Bos taurus Steroid receptor RNA activator 1 (SRA1)

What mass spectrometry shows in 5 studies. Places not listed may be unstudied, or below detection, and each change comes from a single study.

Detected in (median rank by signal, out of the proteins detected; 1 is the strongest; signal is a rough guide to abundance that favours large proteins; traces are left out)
* submandibular gland	no. 1800 of 3100 (1 study)
* testis	no. 2200 of 4400 (1 study)
* granulosa cells	no. 2100 of 4100 (1 study)
* arcuate nucleus	no. 2700 of 4300 (1 study)
* kidney	no. 3600 of 5200 (1 study)